== CYCS, Cytochrome c in Equus caballus [P00004] ==

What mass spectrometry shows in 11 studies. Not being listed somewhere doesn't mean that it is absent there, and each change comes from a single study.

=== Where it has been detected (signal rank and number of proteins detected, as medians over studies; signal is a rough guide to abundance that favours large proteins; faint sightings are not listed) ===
• left atrium — rank 30 of 3100 (3 studies, 4 to 57)
• left ventricle — rank 38 of 3600 (2 studies, 22 to 53)
• right ventricle — rank 53 of 4600 (1 study)
• right atrium — rank 50 of 3900 (2 studies, 26 to 73)
• yolk sac fluid — rank 62 of 660 (1 study)
• gluteal muscle — rank 88 of 310 (1 study)
• endometrium — rank 390 of 2000 (1 study)
• dental pulp — rank 360 of 880 (1 study)
• myofibroblasts — rank 760 of 3200 (1 study)
• superficial digital flexor tendon — rank 1800 of 4600 (1 study)
• articular cartilage — rank 1500 of 3000 (1 study)
• common digital extensor tendon — rank 1800 of 3800 (1 study)
• deep digital flexor tendon — rank 1900 of 3900 (1 study)

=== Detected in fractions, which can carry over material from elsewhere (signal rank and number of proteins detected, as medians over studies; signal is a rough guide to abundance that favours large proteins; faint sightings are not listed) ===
• blood plasma, depleted of abundant proteins — rank 180 of 930 (1 study)